Plasmodium falciparum PF3D7_1421100 (Uncharacterized protein)

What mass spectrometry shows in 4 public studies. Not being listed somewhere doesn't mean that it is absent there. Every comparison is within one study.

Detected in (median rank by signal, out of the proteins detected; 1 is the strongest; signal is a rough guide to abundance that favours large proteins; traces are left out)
* stage V gametocytes — #1200 of 2300 (1 study)
* cultured cells — #1700 of 3800 (2 studies, 1500 to 1900)
* gametocytes — #2900 of 4700 (1 study)
* asexual blood stage (Plasmodium falciparum with Homo sapiens) — #4000 of 5900 (1 study)

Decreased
* GID2 knockout vs wild type, in Plasmodium falciparum parasites in cultured human red blood cells, whole cell lysate: 1.6x (n=5)